Uncharacterized protein, isoform T (CG34417), Drosophila melanogaster [M9PDW8]

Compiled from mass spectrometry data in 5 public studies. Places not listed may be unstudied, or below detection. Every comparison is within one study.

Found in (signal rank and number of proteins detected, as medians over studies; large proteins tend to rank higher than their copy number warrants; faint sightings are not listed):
• female reproductive tract; rank 150 of 1700 (1 study)
• trachea; rank 130 of 700 (1 study)
• whole body; rank 680 of 3100 (1 study)
• male accessory gland; rank 530 of 1500 (1 study)
• S2R+ cells; rank 2700 of 4200 (1 study)

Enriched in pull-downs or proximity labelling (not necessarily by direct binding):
• Golgi Mgat2-TurboID vs lacZ without TurboID — NeutrAvidin pull-downs of biotinylated proteins from fat body of Drosophila melanogaster larvae 6 h after wing imaginal disc ablation — 3.8-fold (n=3)
• cytosolic V5-TurboID vs lacZ without TurboID — NeutrAvidin pull-downs of biotinylated proteins from fat body of Drosophila melanogaster larvae 6 h after wing imaginal disc ablation — 28-fold (n=3)
• cytosolic V5-TurboID vs lacZ without TurboID — NeutrAvidin pull-downs of biotinylated proteins from fat body of Drosophila melanogaster larvae 0 h after wing imaginal disc ablation — 19-fold (n=3)
• Golgi Mgat2-TurboID vs lacZ without TurboID — NeutrAvidin pull-downs of biotinylated proteins from fat body of non-ablated Drosophila melanogaster larvae, sampled at the 0 h time point — 4.9-fold (n=3); this study has 2 more such comparisons